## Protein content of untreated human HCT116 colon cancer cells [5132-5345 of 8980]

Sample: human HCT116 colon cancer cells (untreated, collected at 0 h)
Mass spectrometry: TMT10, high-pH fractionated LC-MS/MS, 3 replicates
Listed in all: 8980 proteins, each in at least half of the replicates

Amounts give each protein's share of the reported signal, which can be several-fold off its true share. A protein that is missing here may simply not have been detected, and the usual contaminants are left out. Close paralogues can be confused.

| rank | gene | accession | description | amount (ppm) |
| --- | --- | --- | --- | --- |
| 5132 | UXS1 | Q8NBZ7 | UDP-glucuronic acid decarboxylase 1 | 19 |
| 5133 | PBXIP1 | Q96AQ6 | Pre-B-cell leukemia transcription factor-interacting protein 1 | 19 |
| 5134 | P3H3 | Q8IVL6 | Prolyl 3-hydroxylase 3 | 19 |
| 5135 | CLK3 | P49761 | Dual specificity protein kinase CLK3 | 19 |
| 5136 | PTRHD1 | Q6GMV3 | Putative peptidyl-tRNA hydrolase PTRHD1 | 19 |
| 5137 | GINS2 | Q9Y248 | DNA replication complex GINS protein PSF2 | 19 |
| 5138 | C19orf47 | Q8N9M1 | Uncharacterized protein C19orf47 | 19 |
| 5139 | RAP2C | Q9Y3L5 | Ras-related protein Rap-2c | 19 |
| 5140 | ATG14 | Q6ZNE5 | Beclin 1-associated autophagy-related key regulator | 19 |
| 5141 | GTPBP6 | O43824 | Putative GTP-binding protein 6 | 19 |
| 5142 | DHRS11 | Q6UWP2 | Dehydrogenase/reductase SDR family member 11 | 19 |
| 5143 | PROSER2 | Q86WR7 | Proline and serine-rich protein 2 | 19 |
| 5144 | SP110 | Q9HB58 | Sp110 nuclear body protein | 19 |
| 5145 | CEP112 | Q8N8E3 | Centrosomal protein of 112 kDa | 19 |
| 5146 | NRAS | P01111 | GTPase NRas | 19 |
| 5147 | BSDC1 | Q9NW68 | BSD domain-containing protein 1 | 19 |
| 5148 | SLC35A4 | L0R6Q1 | SLC35A4 upstream open reading frame protein | 19 |
| 5149 | POLR2M | P0CAP2 | DNA-directed RNA polymerase II subunit GRINL1A | 19 |
| 5150 | CFAP97 | Q9P2B7 | Cilia- and flagella-associated protein 97 | 19 |
| 5151 | APOOL | Q6UXV4 | MICOS complex subunit MIC27 | 19 |
| 5152 | APOBEC3B | Q9UH17 | DNA dC->dU-editing enzyme APOBEC-3B | 19 |
| 5153 | PDK3 | Q15120 | [Pyruvate dehydrogenase (acetyl-transferring)] kinase isozyme 3, mitochondrial | 19 |
| 5154 | AKT3 | Q9Y243 | RAC-gamma serine/threonine-protein kinase | 19 |
| 5155 | ATRN | O75882 | Attractin | 19 |
| 5156 | ZWILCH | Q9H900 | Protein zwilch homolog | 19 |
| 5157 | MTMR3 | Q13615 | Phosphatidylinositol-3,5-bisphosphate 3-phosphatase MTMR3 | 19 |
| 5158 | DZIP3 | Q86Y13 | E3 ubiquitin-protein ligase DZIP3 | 19 |
| 5159 | MRPS33 | Q9Y291 | Small ribosomal subunit protein mS33 | 19 |
| 5160 | TRMT10A | Q8TBZ6 | tRNA methyltransferase 10 homolog A | 19 |
| 5161 | STK4 | Q13043 | Serine/threonine-protein kinase 4 | 19 |
| 5162 | MBIP | Q9NS73 | MAP3K12-binding inhibitory protein 1 | 19 |
| 5163 | SMYD3 | Q9H7B4 | Histone-lysine N-methyltransferase SMYD3 | 19 |
| 5164 | DHTKD1 | Q96HY7 | 2-oxoadipate dehydrogenase complex component E1 | 19 |
| 5165 | RPS6KC1 | Q96S38 | Ribosomal protein S6 kinase delta-1 | 19 |
| 5166 | DGUOK | Q16854 | Deoxyguanosine kinase, mitochondrial | 19 |
| 5167 | AP1G2 | O75843 | AP-1 complex subunit gamma-like 2 | 19 |
| 5168 | SMAD3 | P84022 | Mothers against decapentaplegic homolog 3 | 19 |
| 5169 | PIAS1 | O75925 | E3 SUMO-protein ligase PIAS1 | 19 |
| 5170 | PRR12 | Q9ULL5 | Proline-rich protein 12 | 19 |
| 5171 | SELENON | Q9NZV5 | Selenoprotein N | 19 |
| 5172 | PTPRA | P18433 | Receptor-type tyrosine-protein phosphatase alpha | 19 |
| 5173 | NUDT3 | O95989 | Diphosphoinositol polyphosphate phosphohydrolase 1 | 19 |
| 5174 | NHEJ1 | Q9H9Q4 | Non-homologous end-joining factor 1 | 19 |
| 5175 | NDUFAF5 | Q5TEU4 | Arginine-hydroxylase NDUFAF5, mitochondrial | 19 |
| 5176 | USP38 | Q8NB14 | Ubiquitin carboxyl-terminal hydrolase 38 | 19 |
| 5177 | TAF12 | Q16514 | Transcription initiation factor TFIID subunit 12 | 19 |
| 5178 | APOL2 | J3KQL8 | Apolipoprotein L2 | 19 |
| 5179 | PHF19 | Q5T6S3 | PHD finger protein 19 | 19 |
| 5180 | MYO10 | Q9HD67 | Unconventional myosin-X | 19 |
| 5181 | RNF126 | Q9BV68 | E3 ubiquitin-protein ligase RNF126 | 19 |
| 5182 | SERINC3 | Q13530 | Serine incorporator 3 | 19 |
| 5183 | PDE1C | Q14123 | Dual specificity calcium/calmodulin-dependent 3',5'-cyclic nucleotide phosphodiesterase 1C | 19 |
| 5184 | LCMT2 | O60294 | tRNA wybutosine-synthesizing protein 4 | 19 |
| 5185 | ANKRD54 | Q6NXT1 | Ankyrin repeat domain-containing protein 54 | 19 |
| 5186 | POLR2J/POLR2J3 | P52435 | DNA-directed RNA polymerase II subunit RPB11-a | 19 |
| 5187 | PIH1D1 | Q9NWS0 | PIH1 domain-containing protein 1 | 19 |
| 5188 | KLHL11 | Q9NVR0 | Kelch-like protein 11 | 19 |
| 5189 | SDR39U1 | Q9NRG7 | Epimerase family protein SDR39U1 | 19 |
| 5190 | GPC4 | O75487 | Glypican-4 | 18 |
| 5191 | TRIM5 | Q9C035 | Tripartite motif-containing protein 5 | 18 |
| 5192 | CRBN | Q96SW2 | Protein cereblon | 18 |
| 5193 | PTPN9 | P43378 | Tyrosine-protein phosphatase non-receptor type 9 | 18 |
| 5194 | DHRS7B | Q6IAN0 | Dehydrogenase/reductase SDR family member 7B | 18 |
| 5195 | ACADS | P16219 | Short-chain specific acyl-CoA dehydrogenase, mitochondrial | 18 |
| 5196 | SPRED1 | Q7Z699 | Sprouty-related, EVH1 domain-containing protein 1 | 18 |
| 5197 | THEM6 | Q8WUY1 | Protein THEM6 | 18 |
| 5198 | SFXN4 | Q6P4A7 | Sideroflexin-4 | 18 |
| 5199 | RAB3IL1 | Q8TBN0 | Guanine nucleotide exchange factor for Rab-3A | 18 |
| 5200 | GTF2H3 | Q13889 | General transcription factor IIH subunit 3 | 18 |
| 5201 | NADK2 | Q4G0N4 | NAD kinase 2, mitochondrial | 18 |
| 5202 | TRABD | Q9H4I3 | TraB domain-containing protein | 18 |
| 5203 | UBAC1 | Q9BSL1 | Ubiquitin-associated domain-containing protein 1 | 18 |
| 5204 | WNT16 | Q9UBV4 | Protein Wnt-16 | 18 |
| 5205 | GLUL | P15104 | Glutamine synthetase | 18 |
| 5206 | MRPL32 | Q9BYC8 | Large ribosomal subunit protein bL32m | 18 |
| 5207 | LETMD1 | Q6P1Q0 | LETM1 domain-containing protein 1 | 18 |
| 5208 | CD274 | Q9NZQ7 | Programmed cell death 1 ligand 1 | 18 |
| 5209 | RBSN | Q9H1K0 | Rabenosyn-5 | 18 |
| 5210 | H1-1 | Q02539 | Histone H1.1 | 18 |
| 5211 | APOBEC3G | Q9HC16 | DNA dC->dU-editing enzyme APOBEC-3G | 18 |
| 5212 | FANCA | O15360 | Fanconi anemia group A protein | 18 |
| 5213 | TRMT61A | Q96FX7 | tRNA (adenine(58)-N(1))-methyltransferase catalytic subunit TRMT61A | 18 |
| 5214 | PIK3R1 | P27986 | Phosphatidylinositol 3-kinase regulatory subunit alpha | 18 |
| 5215 | NDUFA3 | O95167 | NADH dehydrogenase [ubiquinone] 1 alpha subcomplex subunit 3 | 18 |
| 5216 | MARF1 | Q9Y4F3 | Meiosis regulator and mRNA stability factor 1 | 18 |
| 5217 | SKP2 | Q13309 | S-phase kinase-associated protein 2 | 18 |
| 5218 | NDUFS7 | O75251 | NADH dehydrogenase [ubiquinone] iron-sulfur protein 7, mitochondrial | 18 |
| 5219 | CENPH | Q9H3R5 | Centromere protein H | 18 |
| 5220 | MED30 | Q96HR3 | Mediator of RNA polymerase II transcription subunit 30 | 18 |
| 5221 | PUDP | Q08623 | Pseudouridine-5'-phosphatase | 18 |
| 5222 | HAPLN1 | P10915 | Hyaluronan and proteoglycan link protein 1 | 18 |
| 5223 | MAX | P61244 | Protein max | 18 |
| 5224 | WDR7 | Q9Y4E6 | WD repeat-containing protein 7 | 18 |
| 5225 | MCRS1 | Q96EZ8 | Microspherule protein 1 | 18 |
| 5226 | ZFP36L2 | P47974 | mRNA decay activator protein ZFP36L2 | 18 |
| 5227 | C1QTNF3 | Q9BXJ4 | Complement C1q tumor necrosis factor-related protein 3 | 18 |
| 5228 | PPP1R9A | Q9ULJ8 | Neurabin-1 | 18 |
| 5229 | AGO1 | Q9UL18 | Protein argonaute-1 | 18 |
| 5230 | CCNC | P24863 | Cyclin-C | 18 |
| 5231 | GEMIN2 | O14893 | Gem-associated protein 2 | 18 |
| 5232 | B4GALT1 | P15291 | Beta-1,4-galactosyltransferase 1 | 18 |
| 5233 | CCNL2 | Q96S94 | Cyclin-L2 | 18 |
| 5234 | GUSB | P08236 | Beta-glucuronidase | 18 |
| 5235 | BRI3BP | Q8WY22 | BRI3-binding protein | 18 |
| 5236 | HJURP | Q8NCD3 | Holliday junction recognition protein | 18 |
| 5237 | SPINDOC | Q9BUA3 | Spindlin interactor and repressor of chromatin-binding protein | 18 |
| 5238 | SLCO4A1 | Q96BD0 | Solute carrier organic anion transporter family member 4A1 | 18 |
| 5239 | ARFRP1 | Q13795 | ADP-ribosylation factor-related protein 1 | 18 |
| 5240 | JUND | P17535 | Transcription factor JunD | 18 |
| 5241 | FAM107B | Q9H098 | Protein FAM107B | 18 |
| 5242 | STEAP1/STEAP1B | Q9UHE8 | STEAP1 protein | 18 |
| 5243 | TIMM23/TIMM23B | O14925 | Mitochondrial import inner membrane translocase subunit Tim23 | 18 |
| 5244 | NCKIPSD | Q9NZQ3 | NCK-interacting protein with SH3 domain | 18 |
| 5245 | CORO1A | P31146 | Coronin-1A | 18 |
| 5246 | DOP1B | Q9Y3R5 | Protein DOP1B | 18 |
| 5247 | MTMR9 | Q96QG7 | Myotubularin-related protein 9 | 18 |
| 5248 | PIAS4 | Q8N2W9 | E3 SUMO-protein ligase PIAS4 | 18 |
| 5249 | PPP1R12C | Q9BZL4 | Protein phosphatase 1 regulatory subunit 12C | 18 |
| 5250 | MTG1 | Q9BT17 | Mitochondrial ribosome-associated GTPase 1 | 18 |
| 5251 | SEC14L1 | Q92503 | SEC14-like protein 1 | 18 |
| 5252 | NTHL1 | P78549 | Endonuclease III-like protein 1 | 18 |
| 5253 | HSPA2 | P54652 | Heat shock-related 70 kDa protein 2 | 18 |
| 5254 | HPS3 | Q969F9 | BLOC-2 complex member HPS3 | 18 |
| 5255 | LDAF1 | Q96B96 | Lipid droplet assembly factor 1 | 18 |
| 5256 | R3HDM1 | Q15032 | R3H domain-containing protein 1 | 18 |
| 5257 | SLC35E1 | Q96K37 | Solute carrier family 35 member E1 | 18 |
| 5258 | CAP2 | P40123 | Adenylyl cyclase-associated protein 2 | 18 |
| 5259 | NFATC2IP | Q8NCF5 | NFATC2-interacting protein | 18 |
| 5260 | SENP6 | Q9GZR1 | Sentrin-specific protease 6 | 18 |
| 5261 | YEATS2 | Q9ULM3 | YEATS domain-containing protein 2 | 18 |
| 5262 | R3HCC1 | Q9Y3T6 | R3H and coiled-coil domain-containing protein 1 | 18 |
| 5263 | INPP4B | O15327 | Inositol polyphosphate 4-phosphatase type II | 18 |
| 5264 | SAMD9L | Q8IVG5 | Sterile alpha motif domain-containing protein 9-like | 18 |
| 5265 | ABL1 | P00519 | Tyrosine-protein kinase ABL1 | 18 |
| 5266 | EPHB2 | P29323 | Ephrin type-B receptor 2 | 18 |
| 5267 | SNAP47 | Q5SQN1 | Synaptosomal-associated protein 47 | 18 |
| 5268 | SRXN1 | Q9BYN0 | Sulfiredoxin-1 | 18 |
| 5269 | ELMO3 | Q96BJ8 | Engulfment and cell motility protein 3 | 18 |
| 5270 | SIPA1L1 | O43166 | Signal-induced proliferation-associated 1-like protein 1 | 18 |
| 5271 | MOB2 | Q70IA6 | MOB kinase activator 2 | 18 |
| 5272 | TRAPPC13 | A5PLN9 | Trafficking protein particle complex subunit 13 | 18 |
| 5273 | AGPAT3 | Q9NRZ7 | 1-acyl-sn-glycerol-3-phosphate acyltransferase gamma | 18 |
| 5274 | CACNA2D2 | Q9NY47 | Voltage-dependent calcium channel subunit alpha-2/delta-2 | 18 |
| 5275 | PRMT7 | Q9NVM4 | Protein arginine N-methyltransferase 7 | 18 |
| 5276 | GMNN | O75496 | Geminin | 18 |
| 5277 | WDR19 | Q8NEZ3 | WD repeat-containing protein 19 | 18 |
| 5278 | CDIPT | O14735 | CDP-diacylglycerol--inositol 3-phosphatidyltransferase | 17 |
| 5279 | DCTN6 | O00399 | Dynactin subunit 6 | 17 |
| 5280 | FANCG | O15287 | Fanconi anemia group G protein | 17 |
| 5281 | PLGRKT | Q9HBL7 | Plasminogen receptor (KT) | 17 |
| 5282 | ACAA2 | P42765 | 3-ketoacyl-CoA thiolase, mitochondrial | 17 |
| 5283 | KIAA0319L | Q8IZA0 | Dyslexia-associated protein KIAA0319-like protein | 17 |
| 5284 | DCAF6 | Q58WW2 | DDB1- and CUL4-associated factor 6 | 17 |
| 5285 | PPOX | P50336 | Protoporphyrinogen oxidase | 17 |
| 5286 | SPPL2A | Q8TCT8 | Signal peptide peptidase-like 2A | 17 |
| 5287 | KIAA0753 | Q2KHM9 | Protein moonraker | 17 |
| 5288 | TBPL1 | P62380 | TATA box-binding protein-like 1 | 17 |
| 5289 | PIAS3 | Q9Y6X2 | E3 SUMO-protein ligase PIAS3 | 17 |
| 5290 | EXO1 | Q9UQ84 | Exonuclease 1 | 17 |
| 5291 | ZNF787 | Q6DD87 | Zinc finger protein 787 | 17 |
| 5292 | IGSF3 | O75054 | Immunoglobulin superfamily member 3 | 17 |
| 5293 | EPHB3 | P54753 | Ephrin type-B receptor 3 | 17 |
| 5294 | ESCO1 | Q5FWF5 | N-acetyltransferase ESCO1 | 17 |
| 5295 | CBS | P35520 | Cystathionine beta-synthase | 17 |
| 5296 | AMD1 | P17707 | S-adenosylmethionine decarboxylase proenzyme | 17 |
| 5297 | HOMER1 | Q86YM7 | Homer protein homolog 1 | 17 |
| 5298 | PPRC1 | Q5VV67 | Peroxisome proliferator-activated receptor gamma coactivator-related protein 1 | 17 |
| 5299 | COMMD8 | Q9NX08 | COMM domain-containing protein 8 | 17 |
| 5300 | GNPNAT1 | Q96EK6 | Glucosamine 6-phosphate N-acetyltransferase | 17 |
| 5301 | ERCC6 | Q03468 | DNA excision repair protein ERCC-6 | 17 |
| 5302 | L3MBTL2 | Q969R5 | Lethal(3)malignant brain tumor-like protein 2 | 17 |
| 5303 | CD59 | P13987 | CD59 glycoprotein | 17 |
| 5304 | ZDHHC20 | Q5W0Z9 | Palmitoyltransferase ZDHHC20 | 17 |
| 5305 | POT1 | Q9NUX5 | Protection of telomeres protein 1 | 17 |
| 5306 | FARS2 | O95363 | Phenylalanine--tRNA ligase, mitochondrial | 17 |
| 5307 | ANAPC16 | Q96DE5 | Anaphase-promoting complex subunit 16 | 17 |
| 5308 | ERGIC2 | Q96RQ1 | Endoplasmic reticulum-Golgi intermediate compartment protein 2 | 17 |
| 5309 | NUMBL | Q9Y6R0 | Numb-like protein | 17 |
| 5310 | PLEKHF1 | Q96S99 | Pleckstrin homology domain-containing family F member 1 | 17 |
| 5311 | MLST8 | Q9BVC4 | Target of rapamycin complex subunit LST8 | 17 |
| 5312 | NRDE2 | Q9H7Z3 | Nuclear exosome regulator NRDE2 | 17 |
| 5313 | MTERF4 | Q7Z6M4 | Transcription termination factor 4, mitochondrial | 17 |
| 5314 | MACO1 | Q8N5G2 | Macoilin | 17 |
| 5315 | HMGN5 | P82970 | High mobility group nucleosome-binding domain-containing protein 5 | 17 |
| 5316 | PTPRJ | Q12913 | Receptor-type tyrosine-protein phosphatase eta | 17 |
| 5317 | TYW5 | A2RUC4 | tRNA wybutosine-synthesizing protein 5 | 17 |
| 5318 | MID1IP1 | Q9NPA3 | Mid1-interacting protein 1 | 17 |
| 5319 | CHD3 | Q12873 | Chromodomain-helicase-DNA-binding protein 3 | 17 |
| 5320 | HDAC4 | P56524 | Histone deacetylase 4 | 17 |
| 5321 | BLOC1S5 | Q8TDH9 | Biogenesis of lysosome-related organelles complex 1 subunit 5 | 17 |
| 5322 | ALG8 | Q9BVK2 | Dolichyl pyrophosphate Glc1Man9GlcNAc2 alpha-1,3-glucosyltransferase | 17 |
| 5323 | CABIN1 | Q9Y6J0 | Calcineurin-binding protein cabin-1 | 17 |
| 5324 | NIPSNAP3A | Q9UFN0 | Protein NipSnap homolog 3A | 17 |
| 5325 | TEDC1 | Q86SX3 | Tubulin epsilon and delta complex protein 1 | 17 |
| 5326 | BCKDHA | P12694 | 2-oxoisovalerate dehydrogenase subunit alpha, mitochondrial | 17 |
| 5327 | IFT27 | Q9BW83 | Intraflagellar transport protein 27 homolog | 17 |
| 5328 | SELENOO | Q9BVL4 | Protein adenylyltransferase SelO, mitochondrial | 17 |
| 5329 | ALG13 | Q9NP73 | UDP-N-acetylglucosamine transferase subunit ALG13 | 17 |
| 5330 | CDKN2AIPNL | Q96HQ2 | CDKN2AIP N-terminal-like protein | 17 |
| 5331 | ARAF | P10398 | Serine/threonine-protein kinase A-Raf | 17 |
| 5332 | PPP3CC | P48454 | Serine/threonine-protein phosphatase 2B catalytic subunit gamma isoform | 17 |
| 5333 | CLU | P10909 | Clusterin | 17 |
| 5334 | CEP135 | Q66GS9 | Centrosomal protein of 135 kDa | 17 |
| 5335 | ZFAND6 | Q6FIF0 | AN1-type zinc finger protein 6 | 17 |
| 5336 | RALB | P11234 | Ras-related protein Ral-B | 17 |
| 5337 | SLC30A7 | Q8NEW0 | Zinc transporter 7 | 17 |
| 5338 | DMXL2 | Q8TDJ6 | DmX-like protein 2 | 17 |
| 5339 | ACAD10 | Q6JQN1 | Acyl-CoA dehydrogenase family member 10 | 17 |
| 5340 | C1GALT1 | Q9NS00 | Glycoprotein-N-acetylgalactosamine 3-beta-galactosyltransferase 1 | 17 |
| 5341 | HS2ST1 | Q7LGA3 | Heparan sulfate 2-O-sulfotransferase 1 | 17 |
| 5342 | LAMB2 | P55268 | Laminin subunit beta-2 | 17 |
| 5343 | OPTN | Q96CV9 | Optineurin | 17 |
| 5344 | GSTM3 | P21266 | Glutathione S-transferase Mu 3 | 17 |
| 5345 | PTAR1 | Q7Z6K3 | Protein prenyltransferase alpha subunit repeat-containing protein 1 | 17 |